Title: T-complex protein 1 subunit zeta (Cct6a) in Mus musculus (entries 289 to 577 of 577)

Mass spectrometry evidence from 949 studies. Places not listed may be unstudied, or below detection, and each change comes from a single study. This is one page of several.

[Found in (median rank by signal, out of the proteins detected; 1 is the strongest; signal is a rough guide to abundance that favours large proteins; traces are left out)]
- MC3T3 cells | #200 of 480 (1 study)
- bone marrow-derived macrophages (Mus musculus with Mycobacterium avium) | #430 of 2100 (1 study)
- microglia | #700 of 5600 (10 studies, middle half 490 to 960)
- quadriceps muscle | #520 of 3100 (3 studies, 510 to 980)
- intestine | #730 of 6000 (4 studies, 180 to 950)
- adipose tissue | #760 of 6500 (1 study)
- ventral mesencephalon | #360 of 1500 (1 study)
- intestinal crypts | #580 of 3800 (2 studies, 360 to 800)
- brain endothelial cells | #580 of 3700 (6 studies, 320 to 810)
- mesangial cells | #560 of 3500 (1 study)
- kidney (Mus musculus with Mouse kidney parvovirus) | #440 of 2100 (1 study)
- rectus femoris muscle | #500 of 2700 (1 study)
- cornea | #300 of 1000 (2 studies, 290 to 320)
- colon enterocytes | #370 of 1500 (1 study)
- cortex | #560 of 3400 (4 studies, 220 to 820)
- frontal cortex | #630 of 4200 (3 studies, 480 to 640)
- medial forebrain bundle | #380 of 1500 (1 study)
- Purkinje cells | #510 of 2600 (1 study)
- gonadal white adipocytes | #870 of 7600 (1 study)
- small intestine epithelium | #650 of 4200 (2 studies, 540 to 750)
- brown adipose tissue | #620 of 3800 (12 studies, middle half 530 to 790)
- kidney tubules | #800 of 6100 (2 studies, 700 to 900)
- plantaris muscle | #180 of 300 (1 study)
- motor cortex | #470 of 2100 (1 study)
- lung endothelial cells | #310 of 900 (1 study)
- circle of Willis | #670 of 4000 (1 study)
- heart | #620 of 3400 (36 studies, middle half 460 to 870)
- prostate | #600 of 3100 (2 studies, 560 to 630)
- subcutaneous white adipose tissue | #850 of 6100 (3 studies, 730 to 1400)
- glomerulus | #720 of 4200 (5 studies, 380 to 750)
- caudate putamen | #430 of 1500 (1 study)
- blood plasma | #550 of 2400 (1 study)
- aortic arch | #490 of 1900 (2 studies, 390 to 590)
- colon tuft cells | #320 of 830 (1 study)
- intestinal epithelial cells | #960 of 7300 (1 study)
- colon secretory progenitor cells | #380 of 1100 (1 study)
- cornea (Mus musculus with Homo sapiens) | #330 of 830 (1 study)
- skeletal muscle fibers | #440 of 1500 (3 studies, 390 to 920)
- right ventricle | #800 of 4800 (4 studies, 450 to 2000)
- heart infarct border zone | #620 of 2900 (1 study)
- left ventricle | #790 of 4700 (6 studies, 290 to 1900)
- flexor digitorum brevis muscle | #480 of 1700 (1 study)
- kidney abscess (Mus musculus with Staphylococcus aureus) | #540 of 2100 (1 study)
- aortic root | #590 of 2400 (1 study)
- hepatocytes | #760 of 3900 (5 studies, 360 to 1700)
- extensor digitorum longus muscle | #490 of 1600 (1 study)
- muscle-tendon junction | #720 of 3400 (1 study)
- Renca cells | #390 of 920 (1 study)
- skeletal muscle | #750 of 3300 (15 studies, middle half 470 to 940)
- soleus muscle | #890 of 4500 (6 studies, 510 to 1100)
- skeletal muscle endothelial cells | #380 of 810 (1 study)
- heart endothelial cells | #400 of 820 (1 study)
- tear fluid | #500 of 1300 (2 studies, 440 to 560)
- small mesenteric artery | #470 of 1100 (1 study)
- kidney cortex | #600 of 1800 (1 study)
- tibialis anterior muscle | #700 of 2400 (2 studies, 650 to 750)
- primary hepatocytes | #1000 of 4900 (2 studies, 520 to 1500)
- abscess interface (Mus musculus with Staphylococcus aureus) | #690 of 2200 (1 study)
- cortical GFP-negative cells | #950 of 3900 (2 studies, 760 to 1100)
- superior mesenteric artery | #740 of 2400 (1 study)
- saliva | #790 of 2700 (1 study)
- trachea | #550 of 1300 (1 study)
- synovial fluid | #700 of 2000 (1 study)
- cardiomyocytes | #700 of 1800 (3 studies, 340 to 720)
- gastrocnemius muscle | #910 of 3100 (6 studies, 580 to 1100)
- middle cerebral artery | #560 of 1100 (1 study)
- tendon | #940 of 3000 (2 studies, 490 to 1400)
- liver-recruited macrophages | #1200 of 4600 (1 study)
- intestinal smooth muscle | #590 of 960 (1 study)
- intestinal crypt (Paneth cell-enriched) | #690 of 1000 (1 study)
- intestinal villus | #700 of 1000 (1 study)
- cerebrospinal fluid | #1200 of 2800 (1 study)
- cerebral microvessels | #1100 of 2300 (1 study)
- renal proximal tubule cells | #1100 of 2000 (1 study)
- mammary xenograft tumor (Homo sapiens with Mus musculus) | #2400 of 8100 (1 study)
- hippocampal graft (Homo sapiens with Mus musculus) | #2600 of 7600 (1 study)

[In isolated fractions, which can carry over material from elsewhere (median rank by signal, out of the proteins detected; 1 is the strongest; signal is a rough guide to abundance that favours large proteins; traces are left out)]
- embryonic stem cells, cytosol | #43 of 3300 (1 study)
- embryonic stem cells, ribosome pellet | #22 of 730 (1 study)
- neocortex, 80S ribosomes | #40 of 2200 (1 study)
- embryonic stem cells, nucleus | #80 of 4200 (3 studies, 54 to 590)
- MH-S cells, extracellular vesicles | #84 of 4300 (1 study)
- stem cells, chromatin | #86 of 4300 (1 study)
- embryonic fibroblasts, chromatin gradient fraction 4 | #60 of 1900 (1 study)
- MC38 cells, culture medium | #64 of 1800 (1 study)
- J774 macrophages, light membranes | #85 of 3100 (1 study)
- embryonic fibroblasts, membranes | #94 of 3700 (1 study)
- MIN6 cells, extracellular vesicles | #52 of 1100 (1 study)
- C2C12 cells, cytoplasm | #140 of 6900 (1 study)
- brain endothelial cells, extracellular vesicles | #140 of 4900 (1 study)
- frontal cortex, synaptosomes | #130 of 3000 (1 study)
- bone marrow, cytoplasm | #210 of 7300 (1 study)
- RAW264.7 osteoclast-like cells, extracellular vesicles | #62 of 610 (1 study)
- bone marrow c-Kit+ cells, culture medium | #82 of 1000 (1 study)
- primary myoblasts, cytoplasm | #160 of 3800 (1 study)
- Neuro-2a cells, soluble fraction | #92 of 1300 (1 study)
- embryonic fibroblasts, chromatin gradient fraction 3 | #85 of 990 (1 study)
- retina photoreceptor segments, photoreceptor segments | #150 of 3000 (1 study)
- MC3T3-E1 cells, matrix vesicles | #120 of 1600 (1 study)
- neocortex, polysomes | #130 of 2000 (1 study)
- small intestinal epithelial cells, cytosol | #200 of 4900 (1 study)
- retina outer nuclear layer, outer nuclear layer | #170 of 3200 (1 study)
- epiblast stem cells, chromatin | #190 of 4000 (1 study)
- embryonic stem cells, ribosome-associated proteins | #85 of 730 (1 study)
- mesothelial cells, cytosol | #200 of 4200 (1 study)
- pancreas, soluble fraction | #200 of 4000 (1 study)
- cortical neuron soma, soma | #240 of 5800 (1 study)
- iKras PDAC cells, OOPS organic phase | #170 of 2600 (1 study)
- hepatic stellate cells, cytosol | #190 of 3100 (1 study)
- liver, post-nuclear supernatant | #210 of 3800 (1 study)
- testis, 80S ribosomes | #130 of 1400 (1 study)
- hepatic stellate cells, membranes | #220 of 3900 (1 study)
- cerebral cortex, synaptic fraction | #150 of 1700 (1 study)
- brain endothelial cells, culture medium | #170 of 2000 (1 study)
- cortical cultures, culture medium (Mus musculus with Human alphaherpesvirus 1) | #190 of 2600 (1 study)
- RAW264.7 cells, culture medium | #100 of 680 (1 study)
- liver, extracellular vesicles | #140 of 1400 (1 study)
- embryonic fibroblasts, chromatin gradient fraction 2 | #170 of 1900 (1 study)
- SCLC cells, extracellular vesicles | #190 of 2300 (1 study)
- dermal microvascular endothelial cells, extracellular vesicles | #230 of 3300 (1 study)
- 4T1 cells, extracellular vesicles | #130 of 1100 (1 study)
- brain, synaptic vesicles | #220 of 3100 (1 study)
- liver, extracellular matrix | #220 of 2800 (1 study)
- cancer-associated fibroblasts, culture medium | #240 of 3400 (1 study)
- cortical neuron neurites, neurites | #290 of 4500 (1 study)
- cortical neurons, axons | #150 of 1100 (1 study)
- cerebral cortex, cytosol | #410 of 8200 (1 study)
- hippocampus, cytosol | #400 of 7800 (1 study)
- lens, membranes | #82 of 330 (1 study)
- inferior colliculus, synaptosome-enriched P2 fraction | #320 of 4700 (1 study)
- cerebellum, synaptic membranes | #260 of 3000 (1 study)
- retina, membranes | #310 of 4200 (1 study)
- lung, extracellular vesicles | #250 of 2600 (1 study)
- astrocytes, culture medium | #280 of 3400 (1 study)
- striatum, synaptosomes | #440 of 7800 (1 study)
- T-cell blasts, T-cell immunological synaptosomes | #290 of 3300 (1 study)
- intestinal organoids, mitochondria | #260 of 2700 (1 study)
- cortical cultures, culture medium | #250 of 2500 (1 study)
- embryonic stem cells, nuclear extract | #290 of 3200 (2 studies, 110 to 480)
- RAW264.7 cells, phagosomes | #270 of 2800 (1 study)
- cortical neurons, membranes | #230 of 1900 (1 study)
- hippocampus, soluble fraction | #200 of 1500 (1 study)
- C2C12 myotubes, culture medium | #190 of 1200 (1 study)
- cerebral cortex, synaptosomes | #450 of 6400 (2 studies, 390 to 510)
- E0771 LM2 cells, plasma membrane | #330 of 3300 (1 study)
- pancreatic cancer cells, culture medium | #300 of 2800 (1 study)
- brain microvessels, microvascular fragments | #550 of 9100 (1 study)
- heart left ventricle, soluble fraction | #360 of 3800 (1 study)
- cytotoxic T cells, extracellular vesicles | #190 of 1100 (2 studies, 160 to 220)
- early differentiated embryonic stem cells, chromatin | #390 of 4200 (1 study)
- embryonic fibroblasts, cytoplasm | #270 of 2000 (1 study)
- small intestinal epithelial cells, membranes | #490 of 6400 (1 study)
- macrophages, ribosomes | #230 of 1400 (1 study)
- bone marrow-derived macrophages, culture medium | #220 of 1200 (1 study)
- brain, synaptoneurosomes | #410 of 4300 (1 study)
- cerebellar neurons, axons | #220 of 1100 (1 study)
- bone marrow neutrophils, neutrophil extracellular traps | #450 of 4600 (1 study)
- hippocampus, FACS-sorted mossy fiber synaptosomes | #320 of 2400 (1 study)
- 9091 pancreatic cancer cells, culture medium | #350 of 2700 (1 study)
- splenic dendritic cells, intracellular compartment | #260 of 1500 (1 study)
- mesothelial cells, membranes | #520 of 6000 (1 study)
- GT1-7 cells, mitochondria | #400 of 3400 (1 study)
- T cells, extracellular vesicles | #170 of 620 (1 study)
- bone marrow neutrophils, neutrophil extracellular traps (Mus musculus with SFTS virus) | #450 of 4200 (1 study)
- 8661 pancreatic cancer cells, culture medium | #360 of 2600 (1 study)
- embryonic tissues, ribosomes | #170 of 570 (1 study)
- heart, decellularized extracellular matrix | #360 of 2600 (1 study)
- B16-F10 cells, extracellular vesicles | #270 of 1400 (2 studies, 180 to 360)
- lung, nuclear extract | #620 of 7400 (1 study)
- hepatocytes, culture medium | #270 of 1400 (1 study)
- T-cell blasts, exosomes | #410 of 3100 (1 study)
- liver, membranes | #440 of 3500 (1 study)
- induced regulatory T cells, cell surface | #360 of 2400 (1 study)
- hippocampus, synaptosomes | #470 of 3900 (6 studies, 240 to 560)
- GT1-7 cells, light organelle pellet | #440 of 3500 (1 study)
- cerebral cortex, synaptoneurosomes | #560 of 5500 (2 studies, 450 to 680)
- cultured cancer cell lines, extracellular vesicles | #280 of 1400 (1 study)
- lung, soluble fraction | #340 of 1900 (1 study)
- embryonic stem cells, mitotic chromosomes | #440 of 3100 (1 study)
- gastrocnemius muscle, soluble fraction | #520 of 4300 (1 study)
- liver, nuclear extract | #640 of 6500 (1 study)
- reprogrammed hepatocytes, culture medium | #320 of 1700 (1 study)
- brain, extracellular vesicles | #360 of 2100 (3 studies, 85 to 390)
- hippocampus, synaptic membranes | #430 of 2900 (1 study)
- bone marrow-derived macrophages, extracellular vesicles | #230 of 830 (1 study)
- embryonic fibroblasts, culture medium | #390 of 2300 (2 studies, 250 to 540)
- liver, cytoplasm | #670 of 6600 (1 study)
- placenta, extracellular vesicles | #290 of 1200 (1 study)
- spinal cord, insoluble fraction | #520 of 3800 (1 study)
- urinary bladder, integral membranes | #360 of 1800 (1 study)
- brain and spinal cord, myelin | #580 of 4400 (1 study)
- prefrontal cortex, synaptic membranes | #500 of 3100 (1 study)
- heart, membranes | #640 of 4900 (1 study)
- Tm1 cells, culture medium | #280 of 940 (1 study)
- M1 myeloid leukemia cells, cell surface | #290 of 990 (1 study)
- striatum synaptosomes, synaptosomes | #470 of 2500 (1 study)
- C2C12 cells, nucleus | #710 of 5800 (1 study)
- spleen, integral membranes | #440 of 2200 (1 study)
- brain, membranes | #590 of 3900 (3 studies, 590 to 880)
- hippocampus, P2 membrane fraction | #510 of 2900 (1 study)
- TKE2 cells, extracellular vesicles | #320 of 1200 (1 study)
- brain, synaptosomes | #400 of 1800 (1 study)
- lung, integral membranes | #450 of 2200 (1 study)
- brown adipocytes, mitochondria | #550 of 3200 (1 study)
- B16-F10 cells, protein aggregates | #360 of 1400 (1 study)
- pluripotent stem cells, chromatin | #740 of 5600 (1 study)
- fibroblasts, culture medium | #430 of 1900 (2 studies, 400 to 460)
- bone marrow, membranes | #940 of 8500 (1 study)
- embryonic stem cells, chromatin | #650 of 3900 (4 studies, 280 to 950)
- pachytene/diplotene/diakinesis spermatocytes, chromatin | #470 of 2000 (1 study)
- synaptosomes | #510 of 2300 (2 studies, 460 to 560)
- lung, insoluble fraction | #480 of 2000 (1 study)
- forebrain, integral membranes | #480 of 1900 (1 study)
- brown adipose tissue, mitochondria | #710 of 4300 (1 study)
- kidney, nuclear extract | #920 of 7200 (1 study)
- B16-F1 cells, extracellular vesicles | #420 of 1500 (1 study)
- B16-F1R2 cells, extracellular vesicles | #440 of 1500 (1 study)
- skeletal muscle, cytosol | #440 of 1500 (1 study)
- striatum, synaptic membranes | #640 of 2700 (2 studies, 590 to 690)
- skeletal muscle, soluble fraction | #700 of 3100 (1 study)
- brain, mitochondria | #660 of 2700 (2 studies, 610 to 700)
- iKras PDAC cells, RNA-bound proteins (OOPS interface) | #590 of 2200 (1 study)
- gonadal white adipocytes, culture medium | #1100 of 6900 (1 study)
- liver, nucleus | #740 of 2800 (1 study)
- brain, nucleus | #780 of 3100 (1 study)

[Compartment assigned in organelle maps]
- cytosol | RAW264.7 cells
- cytoplasm | liver

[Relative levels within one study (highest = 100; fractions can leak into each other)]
- thymus 100, spleen 75, lung 23, kidney 17
- tendon 100, muscle-tendon junction 57, skeletal muscle 50
- BV-2 cells 100, cultured microglia 63, microglia 31
- bone marrow 100, spleen 74, brain 68, liver 52, down to skeletal muscle 21
- fractions of neural stem cells: nucleus 100, cytosol 41, whole 38
- fractions of 4T1 cells: 2800 g pellet 100, large extracellular vesicles 64, small extracellular vesicles 54, blebbisomes 25, down to motile vesicles 3

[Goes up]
- LPS + IL-4 stimulation vs naive, in primary B cells from mouse lymph nodes, activated in culture: 1.8x (n=3)
- activated vs naive, in primary B cells from mouse lymph nodes: 2.4x (n=3)
- LPS and IL-4 (24 h) vs naive, in CD19+ B cells sorted from lymph nodes of adult C57BL/6 mice: 1.7x (n=3)
- anti-CD40 + IL-4 (40 h) vs naive, in B cells purified from lymph nodes of adult C57BL/6 mice: 1.6x (n=3)
- anti-IgM (40 h) vs naive, in B cells purified from lymph nodes of adult C57BL/6 mice: 2.1x (n=3)
- anti-IgM + anti-CD40 (40 h) vs naive, in B cells purified from lymph nodes of adult C57BL/6 mice: 2.5x (n=3)
- anti-IgM + anti-CD40 + IL-4 (40 h) vs naive, in B cells purified from lymph nodes of adult C57BL/6 mice: 2.1x (n=3)
- anti-IgM + IL-4 (40 h) vs naive, in B cells purified from lymph nodes of adult C57BL/6 mice: 1.7x (n=3)
- DSS colitis day 10 vs healthy, in decellularized extracellular matrix of colon from mice: 2.4x (n=5)
- wild-type LSD1 rescue vs Lsd1 knockout, in mouse CCE embryonic stem cells: 1.4x (n=4)
- Bud23 knockout (Mck-Cre) vs Cre-negative littermate control, in hearts of 26-day-old Bud23 fl/fl mice: 1.6x (n=3)
- heterozygous Chchd10 mutant knock-in vs wild type, in heart tissue of mice: 1.4x (n=4)
- Coxiella burnetii infection vs uninfected, in extracellular vesicles from J774 mouse macrophage cultures: 2.1x
- Fbxl4 knockout vs wild type, in liver of 1-year-old mice: 1.4x (n=3)
- MYC-driven hepatocellular carcinoma (MYC on) vs normal liver (MYC off), in liver of LAP-tTA/tetO-MYC mice: 2.3x (n=9)
- 24 h activation with anti-CD3/CD28 vs resting, young mice, in naive CD4+ T cells purified from spleens of mice: 1.8x (n=3)
- hypergravity (3 g) vs normal gravity (1 g), in soleus muscle of adult male C57BL/6J mice: 1.5x (n=5)

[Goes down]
- aged vs postnatal day 25, in brain of mice: 3.9x (n=3)
- 4 weeks vs 1 week of age, in brain of C57BL/6J mice: 1.7x (n=9)
- Cct8 knockout vs wild type, resting, in naive CD4 T cells sorted from lymph nodes of mice: 3.7x (n=3)
- Cct8 knockout vs wild type, activated 24 h, in naive CD4 T cells sorted from lymph nodes of mice: 4.8x (n=3)
- Lsd1 knockout vs wild type, in mouse CCE embryonic stem cells: 1.4x (n=4)
- RAPIDASH eluate vs sucrose cushion pellet, in ribosome-associated proteins enriched by RAPIDASH from mouse E14 embryonic stem cells vs ribosome-containing sucrose cushion pellet from mouse E14 embryonic stem cells: 1.8x (n=3)
- day 4 neutrophils vs day 0 progenitors, control cells, in neutrophils differentiated from mouse Hoxb8 cells for 4 days vs mouse Hoxb8 cell-derived progenitors, before differentiation: 1.8x (n=3)
- high-fat diet-induced obesity vs chow-fed control, in inguinal white adipose tissue of adult male C57BL/6J mice: 1.6x (n=5)
- IMT vs vehicle, both on a chow diet, in ultrapure mitochondria isolated from liver of adult male C57BL/6N mice on a chow diet: 1.8x (n=3)
- day 21 vs day 7 of osteogenic differentiation, in matrix vesicles isolated from extracellular matrix of MC3T3-E1 mouse osteoblast cultures: 2.5x (n=3)
- human aromatase overexpression (AROM+) vs wild type, in testis of 11-month-old male mice: 1.6x (n=3)

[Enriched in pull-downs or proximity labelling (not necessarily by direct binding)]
- wild-type bait pull-down vs control pull-down, in affinity pull-downs from cultured mouse cells: 4.3x (n=3)
- TBK1 pull-down vs GFP alone, in affinity pull-downs from cultured mouse cells: 16x (n=8)
- TUBA4A pull-down vs GFP alone, in affinity pull-downs from cultured mouse cells: 110000x (n=8)
- HDAC1-FLAG pull-down vs control pull-down, in anti-FLAG pull-downs from mouse embryonic fibroblasts: 25x (n=4)
- GFP-Klhl13 Kelch domain pull-down vs GFP alone, in anti-GFP pull-downs from female 1.8XX mouse embryonic stem cells with homozygous Klhl13 deletion expressing GFP-tagged constructs: 410x (n=3)
- Morc3-3xFLAG pull-down vs untagged control pull-down, in anti-FLAG pull-downs from crosslinked chromatin of mouse embryonic stem cells: 4.4x (n=3)
- wild-type HDAC1-Flag pull-down vs no-rescue control pull-down, in anti-FLAG pull-downs from Hdac1/2 double-knockout mouse embryonic stem cells: quantified only in HDAC1 WT (n=4)
- EGFP-Fis1 pull-down vs EGFP-OMP25 pull-down, in anti-GFP pull-downs from mouse fibroblasts expressing EGFP-tagged bait: 2.6x (n=3)
- BirA*-LPP proximity labelling vs BirA* alone, in streptavidin pull-downs of biotinylated proteins from mouse im-PSC-C2 pancreatic fibroblasts: quantified only in LPP bait (n=3)
- HA-mGBP2 pull-down vs empty vector pull-down, both infected with Toxoplasma gondii ME49 for 2 h, in anti-HA pull-downs from IFN-γ-stimulated mGBP2-knockout mouse embryonic fibroblasts: 5.3x (n=5)
- wild-type Cplx4 peptide pull-down vs SNARE-binding-deficient mutant Cplx4 peptide pull-down, in Cplx4 peptide affinity purifications from detergent extracts of adult mouse retina: 4.3x (n=6, technical repeats)
- APEX2 labeling vs APEX2-negative control, in streptavidin pull-downs from ventral midbrain of adult mice with APEX2 expressed in dopaminergic neurons: 3.9x (n=4)

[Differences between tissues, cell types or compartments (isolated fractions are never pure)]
- MoVes vs small EVs, in extracellular vesicles from mouse 4T1 breast cancer cells: 14x lower (n=3)
- MoVes vs large EVs, in extracellular vesicles from mouse 4T1 breast cancer cells: 22x lower (n=3)
- brain capillary fraction vs whole brain lysate, in Mus musculus: 1.8x lower (n=4)
- isolated brain endothelial cells vs full brain tissue, in Mus musculus: 1.8x lower (n=4)
- secretory progenitors and deep crypt secretory cells vs stem cells, in Mus musculus: 1.7x lower (n=3)
- GFP-positive interneurons vs GFP-negative cells, both sham, in Mus musculus: 1.5x higher (n=6)
- kidney vs brain, in Mus musculus: 1.4x lower (n=2)
- kidney vs liver, ZT4, in Mus musculus nuclear extract: 1.6x lower (n=3)
- liver vs kidney, in Mus musculus: 1.4x higher (n=4)
- pericentric heterochromatin vs whole nuclei, liver, in Mus musculus liver: 22x lower (n=3)
- nucleus vs whole cell input, in mouse neural stem cells: 2.4x higher (n=4)
- nucleus vs cytosol, in mouse neural stem cells: 2.4x higher (n=4)
- epithelial cell-enriched fraction vs whole jejunum tissue, in Mus musculus: 1.5x lower (n=9)
- TIS vs parental cell lysate, in Mus musculus T-cell blasts: 1.5x lower (n=3)
- exosomes vs parental cell lysate, in Mus musculus T-cell blasts: 1.6x lower (n=3)
- tendon vs central muscle, in soleus muscle of mice, dissected into parts: 1.9x higher (n=4)

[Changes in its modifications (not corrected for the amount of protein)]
- S205 phosphorylation (P80317): 72 h of epiblast-like cell induction vs untreated, in mouse embryonic stem cells (E14TG2a) differentiated towards epiblast-like cells: 2.4x higher (n=4)